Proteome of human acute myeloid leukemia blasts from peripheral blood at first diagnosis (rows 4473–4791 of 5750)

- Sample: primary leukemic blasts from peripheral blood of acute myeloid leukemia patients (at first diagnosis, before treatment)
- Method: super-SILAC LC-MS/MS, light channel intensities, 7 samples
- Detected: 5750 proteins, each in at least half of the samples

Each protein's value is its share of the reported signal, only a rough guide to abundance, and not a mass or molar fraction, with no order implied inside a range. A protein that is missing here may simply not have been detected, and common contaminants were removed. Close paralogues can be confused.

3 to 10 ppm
ADO [Q96SZ5]; AFTPH [Q6ULP2]; AGAP2 [Q99490]; AIG1 [Q9NVV5]; AKAP1 [Q92667]; ANKRD17 [O75179]; AOAH [P28039]; AP5B1 [Q2VPB7]; APOD [P05090]; ARIH2 [O95376]; ASAP1 [Q9ULH1]; ASL [P04424]; BAG4 [O95429]; BECN1 [Q14457]; BLTP2 [Q14667]; BRD8 [Q9H0E9]; BSPRY [Q5W0U4]; BUB1 [O43683]; CAMLG [P49069]; CBX2 [Q14781]; CCL5 [P13501]; CCNT1 [O60563]; CCNY [Q8ND76]; CCZ1/CCZ1B [P86791]; CD48 [P09326]; CD63 [P08962]; CDKN1B [P46527]; CDYL [Q9Y232]; CEP250 [Q9BV73]; CEPT1 [Q9Y6K0].
CERS6 [Q6ZMG9]; CHCHD1 [Q96BP2]; CHMP3 [Q9Y3E7]; CISD3 [P0C7P0]; CLCC1 [Q96S66]; CLIC5/CLIC6 [Q9NZA1]; CMIP [Q8IY22]; COG1 [Q8WTW3]; COG4 [Q9H9E3]; COMMD2 [Q86X83]; CR1 [P17927]; CRBN [Q96SW2]; CTDSP1 [Q9GZU7]; CYP7B1 [O75881]; DCTN5 [Q9BTE1]; DCUN1D5 [Q9BTE7]; DDHD2 [O94830]; DDX60 [Q8IY21]; DENND4A [Q7Z401]; DERL2 [Q9GZP9]; DHRS9 [Q9BPW9]; DNAJC2 [Q99543]; DNASE1L1 [P49184]; DOP1B [Q9Y3R5]; DPP8 [Q6V1X1]; ELP4 [Q96EB1]; EMB [Q6PCB8]; EP300 [Q09472]; EPB41L3 [Q9Y2J2]; EXD2 [Q9NVH0].
EXOC8 [Q8IYI6]; EZH2 [Q15910]; FBXO6 [Q9NRD1]; FCF1 [Q9Y324]; FDX1 [P10109]; FMOD [Q06828]; FN3K [Q9H479]; FNDC3A [Q9Y2H6]; GEMIN7 [Q9H840]; GLUL [P15104]; GMEB1 [Q9Y692]; GNLY [P22749]; GNPNAT1 [Q96EK6]; GTF2H2C/GTF2H2 [Q6P1K8]; GTPBP6 [O43824]; GUF1 [Q8N442]; GXYLT1 [Q4G148]; HACL1 [Q9UJ83]; HAUS4 [Q9H6D7]; HCFC2 [Q9Y5Z7]; HDDC2 [Q7Z4H3]; HMG20B [Q9P0W2]; HNMT [P50135]; HPS6 [Q86YV9]; HSD17B7 [P56937]; IDNK [Q5T6J7]; IFT80/TRIM59 [Q9P2H3]; IL4I1 [Q96RQ9]; INO80C [Q6PI98]; INPP1 [P49441].
KAT8 [Q9H7Z6]; KDM1B [Q8NB78]; KDM5A [P29375]; KIDINS220 [Q9ULH0]; LAPTM5 [Q13571]; LIMA1 [Q9UHB6]; LRRC41 [Q15345]; LRRC57 [Q8N9N7]; LRRFIP2 [Q9Y608]; LTV1 [Q96GA3]; LYSMD2 [Q8IV50]; MAEA [Q7L5Y9]; MAN1A1 [P33908]; MAN2A2 [P49641]; MARS2 [Q96GW9]; MAZ [P56270]; ME1 [P48163]; MED15 [Q96RN5]; MED18 [Q9BUE0]; MFN1 [Q8IWA4]; MGME1 [Q9BQP7]; MLF2 [Q15773]; MRPS11 [P82912]; MRPS12 [O15235]; MT-ND5 [P03915]; MTHFD2 [P13995]; MYO1C [O00159]; NACC1 [Q96RE7]; NAXD [Q8IW45]; NCAPD3 [P42695].
NDUFAF7 [Q7L592]; NEPRO [Q6NW34]; NEU1 [Q99519]; NFATC2IP [Q8NCF5]; NXT1 [Q9UKK6]; OPA3 [Q9H6K4]; OSBPL1A [Q9BXW6]; PAG1 [Q9NWQ8]; PARS2 [Q7L3T8]; PAXIP1 [Q6ZW49]; PCBD2 [Q9H0N5]; PDRG1 [Q9NUG6]; PGGT1B [P53609]; PHC1 [P78364]; PIAS4 [Q8N2W9]; PIGG [Q5H8A4]; PIK3CG [P48736]; PLAUR [Q03405]; POLA2 [Q14181]; PPP2R5E [Q16537]; PPP3CB [P16298]; PRAF2 [O60831]; PSMG4 [Q5JS54]; PTPN2 [P17706]; PWWP3A [Q2TAK8]; QSOX2 [Q6ZRP7]; RAB29 [O14966]; RAB33A [Q14088]; RABEP1 [Q15276]; RABGAP1L [Q5R372].
RASA2 [Q15283]; RIC1 [Q4ADV7]; RLIM [Q9NVW2]; RMND5A [Q9H871]; RPP38 [P78345]; RPS6KB1 [P23443]; RSL24D1 [Q9UHA3]; S100A1 [P23297]; SAMD1 [Q6SPF0]; SEC11C [Q9BY50]; SETDB1 [Q15047]; SETMAR [Q53H47]; SFXN2 [Q96NB2]; SHPRH [Q149N8]; SIGMAR1 [Q99720]; SLC16A1 [P53985]; SLC17A5 [Q9NRA2]; SLC25A29 [Q8N8R3]; SLC25A35 [Q3KQZ1]; SLC25A46 [Q96AG3]; SLC38A10 [Q9HBR0]; SMAD4 [Q13485]; SNX18 [Q96RF0]; STARD9 [Q9P2P6]; STK3 [Q13188]; STX17 [P56962]; STX6 [O43752]; SYNE2 [Q8WXH0]; SYNJ2BP [P57105]; SYTL4 [Q96C24].
TAF7 [Q15545]; TAPT1 [Q6NXT6]; TCF25 [Q9BQ70]; TFAP4 [Q01664]; TGFBI [Q15582]; TIMM21 [Q9BVV7]; TIMM22 [Q9Y584]; TM7SF3 [Q9NS93]; TM9SF1 [O15321]; TMED8 [Q6PL24]; TMEM87B [Q96K49]; TMEM97 [Q5BJF2]; TOMM40L [Q969M1]; TPMT [P51580]; TREX1 [Q9NSU2]; TRIP11 [Q15643]; TRIP6 [Q15654]; TRMT11 [Q7Z4G4]; TYK2 [P29597]; UBE2H [P62256]; UPF3B [Q9BZI7]; YJU2 [Q9BW85]; ZC3H7A [Q8IWR0]; ZFAND1 [Q8TCF1]; ZNF22 [P17026]; ZNF316 [A6NFI3]; ZNF428 [Q96B54]; ZNF512B [Q96KM6].

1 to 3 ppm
ABT1 [Q9ULW3]; ATG5 [Q9H1Y0]; ATL1 [Q8WXF7]; ATP2B1 [P20020]; ATXN2 [Q99700]; BLOC1S5 [Q8TDH9]; BORCS5 [Q969J3]; BUD13 [Q9BRD0]; C16orf54 [Q6UWD8]; C2orf49 [Q9BVC5]; CASP2 [P42575]; CCDC137 [Q6PK04]; CD4 [P01730]; CDKN2AIPNL [Q96HQ2]; CEP41 [Q9BYV8]; CFP [P27918]; CIAO2A [Q9H5X1]; CKB [P12277]; CLEC12A [Q5QGZ9]; CLIC2 [O15247]; CMC2 [Q9NRP2]; COG2 [Q14746]; CPQ [Q9Y646].
CRELD1 [Q96HD1]; CRIP2 [P52943]; CRYBG1 [Q9Y4K1]; CSNK1G3/CSNK1G2 [Q9Y6M4]; DHX33 [Q9H6R0]; DIS3L2 [Q8IYB7]; EIF1AY [O14602]; EMILIN1 [Q9Y6C2]; FAAH [O00519]; FAM32A [Q9Y421]; GLE1 [Q53GS7]; GLIPR1 [P48060]; GPX7 [Q96SL4]; GTPBP10 [A4D1E9]; HASPIN [Q8TF76]; HIF1AN [Q9NWT6]; HSPG2 [P98160]; IMPACT [Q9P2X3]; ITM2B [Q9Y287]; JMJD1C [Q15652]; KNTC1 [P50748]; LAGE3 [Q14657]; LIN7C [Q9NUP9].
MAF1 [Q9H063]; MAP4K5 [Q9Y4K4]; MED11 [Q9P086]; MPHOSPH6 [Q99547]; MRFAP1 [Q9Y605]; MRPL34 [Q9BQ48]; MRPS33 [Q9Y291]; NAIP [Q13075]; NCK2 [O43639]; NEDD1 [Q8NHV4]; NFKBIE [O00221]; NPAT [Q14207]; NSD2 [O96028]; NUDT9 [Q9BW91]; OTULIN [Q96BN8]; PARP10 [Q53GL7]; PCTP [Q9UKL6]; PHAX [Q9H814]; PHF21A [Q96BD5]; PIGBOS1 [A0A0B4J2F0]; PNISR [Q8TF01]; POGLUT2 [Q6UW63]; POLR3F [Q9H1D9].
POLRMT [O00411]; POP4 [O95707]; PPP6R2 [O75170]; PRXL2B [Q8TBF2]; PTPN18 [Q99952]; PTRH1 [Q86Y79]; RAB22A [Q9UL26]; REPIN1 [Q9BWE0]; RFXANK [O14593]; RNF114 [Q9Y508]; RNF170 [Q96K19]; RSRC1 [Q96IZ7]; SAP30L [Q9HAJ7]; SENP2 [Q9HC62]; SERPINB10 [P48595]; SGF29 [Q96ES7]; SIKE1 [Q9BRV8]; SLC2A5 [P22732]; SMAD1 [Q15797]; SPAG7 [O75391]; SRA1 [Q9HD15]; SRFBP1 [Q8NEF9]; SRGAP2 [O75044].
SYNRG [Q9UMZ2]; TBCC [Q15814]; TDP2 [O95551]; TMEM230 [Q96A57]; TMEM38B [Q9NVV0]; TMTC3 [Q6ZXV5]; TUBB2B/TUBB2A [Q9BVA1]; TXNIP [Q9H3M7]; UAP1 [Q16222]; UGT3A2 [Q3SY77]; UQCC4 [Q4G0I0]; UXS1 [Q8NBZ7]; VPS52 [Q8N1B4]; VPS72 [Q15906]; VWA5A [O00534]; WDR41 [Q9HAD4]; XPO6 [Q96QU8]; YEATS4 [O95619]; YIPF4 [Q9BSR8].